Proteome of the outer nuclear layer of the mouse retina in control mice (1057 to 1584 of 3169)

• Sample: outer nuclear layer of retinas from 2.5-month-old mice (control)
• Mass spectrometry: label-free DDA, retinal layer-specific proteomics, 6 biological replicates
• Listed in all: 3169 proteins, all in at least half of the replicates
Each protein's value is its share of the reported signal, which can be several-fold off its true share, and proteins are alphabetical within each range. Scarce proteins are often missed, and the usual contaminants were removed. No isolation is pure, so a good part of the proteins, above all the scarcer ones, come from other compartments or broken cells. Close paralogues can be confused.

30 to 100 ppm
gene name	annotated in
Aak1	cell membrane and membrane
Abca8b	cell membrane and basolateral cell membrane
Abhd14b	cytoplasm and nucleus
Acaca	cytoplasm and cytosol
Acadvl	mitochondrion
Acat2	cytoplasm and cytosol
Acbd3	Golgi and mitochondrion
Acot13	cytoplasm and cytosol
Actr1b	cytoplasm and cytoskeleton
Actr3	cytoplasm and cytoskeleton
Acyp1	
Adnp	nucleus and chromosome
Adsl	
Ahsa1	cytoplasm and cytosol
Aimp1	nucleus and cytoplasm
Aip	cytoplasm
Akap8	nucleus and nucleolus
Akr1b1	cytoplasm
Akr1e2	cytoplasm
Aldh18a1	mitochondrion
Aldh1l1	cytoplasm and cytosol
Aldh3a2	membrane and microsome membrane
Anxa6	cytoplasm and melanosome
Ap1g1	Golgi and cytoplasmic vesicle
Ap1m1	Golgi and cytoplasmic vesicle
Ap2s1	cell membrane and membrane
Ap3d1	cytoplasm and Golgi
Appl1	early endosome membrane and nucleus
Aqp1	cell membrane
Aqp4	cell membrane and basolateral cell membrane
Aqr	nucleus and nucleoplasm
Arf1	Golgi and synapse
Arfgap2	cytoplasm and Golgi
Arfgef1	cytoplasm and perinuclear region
Arhgdia	cytoplasm
Ark2n	nucleus
Arl6	cell projection and cilium membrane
Arl6ip5	endoplasmic reticulum and cell membrane
Arpc4	cytoplasm and cytoskeleton
Arr3	photoreceptor inner segment and cell projection
Arvcf	cell junction and adherens junction
Asah1	lysosome and secreted
Atp5f1d	mitochondrion
Atp6v0c	cytoplasmic vesicle and clathrin-coated vesicle membrane
Atp6v0d1	membrane and lysosome
Auh	mitochondrion
Bag1	nucleus and cytoplasm
Bag6	cytoplasm and cytosol
Bbs7	cell projection and cilium membrane
Brd3	nucleus and chromosome
Btf3	cytoplasm and nucleus
Btf3l4	
Bud31	nucleus
C1qbp	mitochondrion and nucleus
Cabp4	cytoplasm and presynapse
Calb1	
Calb2	synapse and cell projection
Caprin1	cytoplasm and cytoplasmic ribonucleoprotein granule
Capza1	cytoplasm and cytoskeleton
Cars1	cytoplasm
Cav1	Golgi and cell membrane
Ccdc12	
Ccdc124	cytoplasm and cytoskeleton
Ccdc47	endoplasmic reticulum and rough endoplasmic reticulum membrane
Cd2bp2	cytoplasm and nucleus
Cd44	cell membrane and cell projection
Cd9	cell membrane and membrane
Cdc73	nucleus
Cdk11b	
Cds1	endoplasmic reticulum
Cds2	endoplasmic reticulum
Champ1	nucleus and chromosome
Chchd6	mitochondrion
Ciapin1	cytoplasm and nucleus
Clasp2	cytoplasm and cytoskeleton
Clic1	nucleus and cytoplasm
Clic6	cytoplasm and cell membrane
Clns1a	cytoplasm and cytosol
Clptm1	membrane
Clta	cytoplasmic vesicle membrane and membrane
Cnn3	
Cnot1	cytoplasm and p-body
Cnpy2	endoplasmic reticulum
Cnpy3	endoplasmic reticulum
Cnrip1	
Cops3	cytoplasm and nucleus
Cops4	cytoplasm and nucleus
Coro1b	cytoplasm and cytoskeleton
Cox5a	mitochondrion
Cpsf1	nucleus and nucleoplasm
Cpsf2	nucleus
Cpsf6	nucleus and nucleoplasm
Cpsf7	nucleus and cytoplasm
Cpt1a	mitochondrion
Cpt2	mitochondrion
Crb1	apical cell membrane and secreted
Creb1	nucleus
Cryaa	cytoplasm and nucleus
Cryab	cytoplasm and cytosol
Csde1	cytoplasm and stress granule
Csnk1d	cytoplasm and nucleus
Csrp1	nucleus
Cstf1	nucleus
Ctnnbl1	nucleus
Ctnnd1	cell junction and adherens junction
Ctr9	nucleus
Cttn	cytoplasm and cytoskeleton
Cutc	cytoplasm and nucleus
Cwc15	nucleus
Cwc22	nucleus
Cwc27	nucleus
Cyb5b	mitochondrion
Cyb5r1	membrane
Cyc1	mitochondrion
Czib	
Dazap1	cytoplasm and nucleus
Dbi	endoplasmic reticulum and Golgi
Dbnl	cytoplasm and cytoskeleton
Dctn4	cytoplasm and cytoskeleton
Ddx3x	cell membrane and nucleus
Dffa	cytoplasm
Dhdh	
Dhrs7	endoplasmic reticulum
Dhx8	nucleus
Dlg1	cell membrane and basolateral cell membrane
Dlst	mitochondrion and nucleus
Dnaja1	membrane and cytoplasm
Dnajb1	cytoplasm and nucleus
Dnajb11	endoplasmic reticulum
Dnajb6	cytoplasm and perinuclear region
Dnm3	cytoplasm and cytoskeleton
Dnmt1	nucleus and cytoplasm
Dnttip2	nucleus and nucleolus
Dpm1	endoplasmic reticulum
Drap1	nucleus
Dync1li2	cytoplasm and cytoskeleton
Dync2h1	cytoplasm and cytoskeleton
Dynlrb1	cytoplasm and cytoskeleton
Edc4	cytoplasm and p-body
Eif3d	cytoplasm
Eif3g	cytoplasm and nucleus
Eif3h	cytoplasm
Eif3j2	cytoplasm
Eif4e	cytoplasm and p-body
Eif4g2	
Eif5	cytoplasm
Eif5b	cytoplasm
Elmod2	
Elovl4	endoplasmic reticulum
Elp1	cytoplasm and nucleus
Emc1	endoplasmic reticulum
Eml1	cytoplasm and perinuclear region
Eml3	cytoplasm and cytoskeleton
Eno3	cytoplasm
Epb41l3	cytoplasm and cytoskeleton
Epb41l5	cytoplasm and cell junction
Ephx2	cytoplasm and peroxisome
Eps15l1	cell membrane and nucleus
Ergic1	endoplasmic reticulum and Golgi
Erh	nucleus
Etf1	cytoplasm
Etfb	mitochondrion
Exosc10	cytoplasm and nucleus
Ezr	apical cell membrane and cell projection
Fabp3	cytoplasm
FAM120A	cytoplasm and cell membrane
Fam98b	nucleus and cytoplasm
Fdps	cytoplasm
Fkbp2	endoplasmic reticulum
Fkbp5	cytoplasm and nucleus
Fkbp8	mitochondrion
Flna	cytoplasm and cell cortex
Fsd1l	
Fth1	cytoplasm and cytoplasmic vesicle
Fto	nucleus and cytoplasm
G3bp1	cytoplasm and cytosol
Galk1	
Galk2	
Gart	
Gatad2a	nucleus and chromosome
Gclc	
Glg1	cell membrane and Golgi
Glmn	
Glrx3	cytoplasm and cytosol
Gnaq	cell membrane and Golgi
Gnat2	cell projection and cilium
Gngt1	cell membrane
Gphn	postsynaptic cell membrane and cell membrane
Gpr37	cell projection and dendrite
Gps1	cytoplasm and nucleus
Gpsm2	cytoplasm and cell cortex
Gsta4	cytoplasm
Gstm5	cytoplasm
Gtf2b	nucleus and chromosome
Gtf2e2	nucleus
Gtf3c1	nucleus
Gtf3c4	nucleus
Gtf3c5	nucleus
Guca1a	membrane and photoreceptor inner segment
Gucy2f	membrane and photoreceptor outer segment membrane
H2ac21	nucleus and chromosome
Hbb-b2	
Hcn1	cell membrane
Hdac1	nucleus
Hdhd2	
Hdhd3	
Hibch	mitochondrion
Hpcal1	membrane
Hpf1	chromosome and nucleus
Hsd17b4	peroxisome
Huwe1	cytoplasm and nucleus
Idh2	mitochondrion
Ift122	cell projection and cilium
Isca2	mitochondrion
Isyna1	cytoplasm
Iws1	nucleus
Jam2	cell membrane and cell junction
Jam3	cell membrane and cell junction
Jup	cell junction and adherens junction
Kcnj14	membrane
Kdm3b	nucleus
Khdrbs3	nucleus
Kif3b	cytoplasm and cytoskeleton
Kras	cell membrane and endomembrane system
Krr1	nucleus and nucleolus
Krt19	
Lamtor3	late endosome membrane
Lancl2	nucleus and cytoplasm
Lap3	cytoplasm
Larp7	nucleus and nucleoplasm
Lars1	cytoplasm
Lin7c	cell membrane and basolateral cell membrane
Llgl2	cytoplasm
Lman2	Golgi
Lonp1	mitochondrion
Lpcat1	endoplasmic reticulum and Golgi
Lrpap1	rough endoplasmic reticulum lumen and endoplasmic reticulum
Lrrc57	membrane
Lsamp	cell membrane
Lsm14a	cytoplasm and p-body
Lsm2	nucleus
Lypla1	cytoplasm and cell membrane
M6pr	lysosome
Madd	cell membrane and cytoplasm
Man2a2	Golgi
Map2k1	cytoplasm and cytoskeleton
Map9	cytoplasm and cytoskeleton
Mapk3	cytoplasm and nucleus
Mars1	cytoplasm and cytosol
Mat2b	
Mdm1	nucleus and cytoplasm
Meak7	membrane and cytoplasm
Mef2d	nucleus
Metap2	cytoplasm
Mettl3	nucleus and cytoplasm
Mfge8	membrane and secreted
Mpi	cytoplasm
Mpp1	cell membrane and cell projection
Mpp4	cytoplasm
Mpst	cytoplasm and mitochondrion
Msh2	nucleus and chromosome
Mtarc2	mitochondrion and peroxisome
Mthfd1	cytoplasm
Mydgf	secreted and endoplasmic reticulum
Myg1	nucleus and nucleoplasm
Myh9	cytoplasm and cytoskeleton
Myl12b	
Myl6	
Nap1l4	nucleus and cytoplasm
Napg	membrane and Golgi
Nasp	cytoplasm and nucleus
Nat10	nucleus and nucleolus
Naxd	mitochondrion
Naxe	mitochondrion and secreted
Ncbp2	nucleus and cytoplasm
Ncbp3	nucleus and cytoplasm
Nckap1	cell membrane and cell projection
Ndufa9	mitochondrion
Ndufb11	mitochondrion
Ndufs3	mitochondrion
Ndufs4	mitochondrion
Ndufs8	mitochondrion
Ndufv2	mitochondrion
Necap1	cytoplasmic vesicle and clathrin-coated vesicle membrane
Nfyc	nucleus
Nhlrc2	cytoplasm and cytosol
Nif3l1	cytoplasm and nucleus
Nit2	cytoplasm
Nme2	cytoplasm and cell projection
Nme3	mitochondrion and cytoplasm
Nmt1	cytoplasm and cytosol
Nop16	nucleus and nucleolus
Nosip	cytoplasm and nucleus
Nphp4	cytoplasm and cytoskeleton
Npl	cytoplasm
Nr2c2	nucleus
Nrcam	cell membrane and cell projection
Nrdc	mitochondrion and cell projection
Nrf1	nucleus
Nucb1	Golgi and cytoplasm
Nudt21	nucleus and cytoplasm
Nup133	nucleus and nuclear pore complex
Nup155	nucleus and nuclear pore complex
Nup160	nucleus and nuclear pore complex
Nup210	nucleus and nuclear pore complex
Nup37	chromosome and centromere
Nup54	nucleus and nuclear pore complex
Nup93	nucleus and nuclear pore complex
Nutf2	cytoplasm and cytosol
Oard1	nucleus and nucleoplasm
Opa1	mitochondrion
Oplah	cytoplasm and cytosol
Optn	cytoplasm and perinuclear region
Otub1	cytoplasm
Otx2	nucleus
Pacs1	Golgi
Paf1	nucleus
Pak1ip1	nucleus and nucleolus
Pals1	Golgi and cell membrane
Pank4	cytoplasm
Pbrm1	nucleus
Pc	mitochondrion
Pcbp4	cytoplasm
Pcyox1	lysosome
Pcyt1a	cytoplasm and cytosol
Pde12	mitochondrion
Pdhx	mitochondrion
Pdlim5	postsynaptic density and presynapse
Pds5a	nucleus
Pdxdc1	
Pea15	cytoplasm
Pgls	cytoplasm
Pgrmc2	membrane and nucleus
Phax	nucleus and nucleoplasm
Phb2	mitochondrion and cytoplasm
Phc2	nucleus
Phf2	nucleus and nucleolus
Phf8	nucleus and nucleolus
Pi4ka	cytoplasm and cell membrane
Pip4k2c	endoplasmic reticulum and cytoplasm
Pithd1	cytoplasm
Plaa	nucleus and cytoplasm
Plcd3	membrane and cytoplasm
Pls3	cytoplasm
Plxnb2	cell membrane
Pmm1	cytoplasm
Pmm2	cytoplasm
Poc5	cytoplasm and cytoskeleton
Polr2c	nucleus
Polr2h	nucleus and nucleolus
Ppef2	
Ppih	nucleus and cytoplasm
Ppil1	nucleus
Ppil2	nucleus
Ppm1a	nucleus and cytoplasm
Ppp1cc	cytoplasm and nucleus
Ppp1r8	nucleus
Ppp3ca	cytoplasm and cell membrane
Ppp3r1	cytoplasm and cytosol
Ppt1	lysosome and secreted
Prkar1a	cell membrane
Prkca	cytoplasm and cell membrane
Prkra	cytoplasm and perinuclear region
Prkrip1	nucleus and nucleolus
Prmt5	cytoplasm and nucleus
Prp4k	nucleus and chromosome
Prpf40a	nucleus
Psmb2	cytoplasm and nucleus
Psmc6	cytoplasm and nucleus
Psmd12	
Psmd13	
Psmd14	
Psmd8	
Ptpn11	cytoplasm
Rab1b	cytoplasm and membrane
Rab31	early endosome and Golgi
Rab5a	cell membrane and early endosome membrane
Rab6a	Golgi and cytoplasmic vesicle
Rabep1	cytoplasm and early endosome
Rad23a	nucleus
Ranbp1	
Rbbp5	nucleus
Rbbp7	nucleus
Rbm10	nucleus
Rbm15	nucleus and nucleoplasm
Rbm17	nucleus
Rbm26	
Rbm28	nucleus and nucleolus
Rbm34	nucleus and nucleolus
Rbp1	cytoplasm and lipid droplet
Reep6	endoplasmic reticulum and cytoplasmic vesicle
Rgs9bp	membrane
Rhoa	cell membrane and cytoplasm
Rhot1	mitochondrion
Rhot2	mitochondrion
Rnf2	nucleus and cytoplasm
Rnf20	nucleus
Rngtt	nucleus
Rnh1	cytoplasm and nucleus
Rom1	photoreceptor inner segment membrane and photoreceptor outer segment membrane
Rorb	nucleus and nucleoplasm
Rp1	cytoplasm and cytoskeleton
Rpl13a	cytoplasm
Rpl15	cytoplasm
Rpl18	cytoplasm and cytosol
Rpl34	cytoplasm and cytosol
Rpl36a	cytoplasm
Rpl37a	cytoplasm
Rplp1	
Rpp30	nucleus and nucleolus
Rprd1b	nucleus
Rps21	cytoplasm and cytosol
Rps26	cytoplasm and cytosol
Rps28	cytoplasm and cytosol
Rps5	cytoplasm and nucleus
RTRAF	nucleus and cytoplasm
Sacm1l	endoplasmic reticulum and Golgi
Safb2	cytoplasm and nucleus
Samd11	nucleus
Samd7	nucleus and cytoplasm
Sar1b	endoplasmic reticulum and Golgi
Sarm1	cytoplasm and cell projection
Scamp1	Golgi and recycling endosome membrane
Sccpdh	
Scly	cytoplasm and cytosol
Scrn2	
Sdhb	mitochondrion
Sec13	cytoplasmic vesicle and copii-coated vesicle membrane
Sec23a	cytoplasmic vesicle and copii-coated vesicle membrane
Sec31a	cytoplasm and cytoplasmic vesicle
Selenoh	
Septin7	cytoplasm and chromosome
Sgtb	
Sin3a	nucleus and nucleolus
Sirt2	nucleus and cytoplasm
Skic8	nucleus and cytoplasm
Slc17a7	cytoplasmic vesicle and secretory vesicle
Slc6a1	cell membrane and presynapse
Slc6a6	cell membrane
Slc7a8	cell membrane and basolateral cell membrane
Smarca2	nucleus
Smarca4	nucleus
Smarcb1	nucleus
Smpd2	cell membrane
Sms	
Snrpa	nucleus
Snrpa1	nucleus
Snrpb2	nucleus
Snrpe	cytoplasm and cytosol
Snrpg	cytoplasm and cytosol
Snx27	early endosome membrane and cytoplasm
Sp3	nucleus and pml body
Spag7	nucleus
Spats2	cytoplasm
Srprb	endoplasmic reticulum
Stard10	cell projection and cilium
Stt3b	endoplasmic reticulum
Sugt1	cytoplasm and nucleus
Surf6	nucleus and nucleoplasm
Syne2	nucleus and sarcoplasmic reticulum membrane
Synpr	cytoplasmic vesicle and secretory vesicle
Tbcc	cytoplasm
Tbl2	
Tbpl1	cytoplasm and nucleus
Tcof1	nucleus and nucleolus
Terf2	nucleus and chromosome
Tfip11	cytoplasm and nucleus
Thoc3	nucleus
Timmdc1	mitochondrion
Tiprl	cytoplasm
Tkfc	
Tm9sf2	endosome membrane and Golgi
Tm9sf3	membrane
Tmed4	endoplasmic reticulum
Tmem201	nucleus
Tmem67	cell membrane and endoplasmic reticulum
Tmpo	nucleus and chromosome
Tmx2	endoplasmic reticulum and mitochondrion
Tmx3	endoplasmic reticulum
Tnfaip3	cytoplasm and nucleus
Tom1	cytoplasm and endosome membrane
Tp53rkb	nucleus
Tpd52	
Tpp1	lysosome and melanosome
Tpp2	cytoplasm and nucleus
Trappc4	postsynaptic cell membrane and Golgi
Trim27	nucleus and cytoplasm
Tsfm	mitochondrion
Tsn	cytoplasm and nucleus
Tsr2	
Ttc7b	cytoplasm and cytosol
Ttll12	cytoplasm and midbody
Ttyh1	cell membrane
Txnrd2	mitochondrion
Ube2h	
Ube2l3	nucleus and cytoplasm
Ubqln1	nucleus and cytoplasm
Ubqln2	cytoplasm and nucleus
Ubr4	cytoplasm and cytoskeleton
Uchl1	cytoplasm and endoplasmic reticulum
Uchl3	cytoplasm
Ufl1	endoplasmic reticulum and cytoplasm
Usp10	cytoplasm and nucleus
Usp39	nucleus
Usp9x	cytoplasm and cytosol
Vapb	endoplasmic reticulum
Vars1	
Vcl	cell membrane and cell junction
Vps36	cytoplasm and endosome
Vrk3	nucleus and cytoplasm
Wapl	nucleus and chromosome
Wbp11	nucleus and cytoplasm
Wdr12	nucleus and nucleolus
Wdr37	cytoplasm and nucleus
Wdr47	cytoplasm and cytoskeleton
Wdr5	nucleus
Wrnip1	nucleus and cytoplasm
Xpo5	nucleus and cytoplasm
Xrcc5	nucleus and nucleolus
Yes1	cell membrane and cytoplasm
Ythdc1	nucleus
Ywhah	cytoplasm
Zc3h11a	nucleus
Zc3h18	nucleus
Zfr	nucleus and cytoplasm
Zmym2	nucleus
Znf385a	cytoplasm and nucleus
Znf787	nucleus